**Cavia porcellus PSMD13, PCI domain-containing protein**

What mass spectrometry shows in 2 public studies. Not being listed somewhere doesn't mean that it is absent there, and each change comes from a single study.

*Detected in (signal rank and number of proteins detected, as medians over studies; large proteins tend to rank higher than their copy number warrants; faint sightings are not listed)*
cochlea: rank 320 of 1300 (1 study)
retina: rank 1400 of 6600 (1 study)
choroid: rank 1400 of 6700 (1 study)
sclera: rank 1800 of 6100 (1 study)